SLC35A2 – UDP-galactose translocator, Canis lupus [Q8WMS0]

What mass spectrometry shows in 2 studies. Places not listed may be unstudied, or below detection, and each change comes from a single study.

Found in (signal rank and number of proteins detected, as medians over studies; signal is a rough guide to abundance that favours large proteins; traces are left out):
• endothelial colony-forming cells	no. 4900 of 7200 (1 study)

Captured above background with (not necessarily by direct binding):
• claudin 1 pull-down vs GFP alone — anti-GFP pull-downs from MDCK-C7 cells expressing tagged human claudins or GFP — quantified only in Claudin 1 (n=4)
• claudin 15 pull-down vs GFP alone — anti-GFP pull-downs from MDCK-C7 cells expressing tagged human claudins or GFP — 4.7-fold (n=4)